# Glycine max LOC100779078 (NADP-dependent oxidoreductase domain-containing protein) [I1KEA0]

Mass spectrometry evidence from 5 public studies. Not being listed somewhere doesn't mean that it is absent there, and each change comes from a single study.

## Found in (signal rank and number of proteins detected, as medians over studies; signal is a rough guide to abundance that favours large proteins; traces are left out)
seed | no. 490 of 3500 (1 study)
alternative protein food | no. 630 of 4300 (1 study)
tofu | no. 600 of 1300 (1 study)
miso (microbial community with Glycine max) | no. 790 of 1200 (1 study)
root | no. 1800 of 5500 (1 study)
radicle | no. 1700 of 3100 (1 study)